Title: 2'-Deoxycytidine 5'-diphosphate

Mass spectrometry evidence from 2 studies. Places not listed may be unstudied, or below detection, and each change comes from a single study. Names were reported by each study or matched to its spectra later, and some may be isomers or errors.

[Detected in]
  leaf (Oryza sativa); 1 study

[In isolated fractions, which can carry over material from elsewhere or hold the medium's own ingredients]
  erythrocyte culture medium, culture medium (Homo sapiens with Babesia divergens); 1 study

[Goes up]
  Babesia divergens infection vs uninfected, in culture supernatant of human A+ erythrocyte cultures: quantified only in Infected medium (n=5)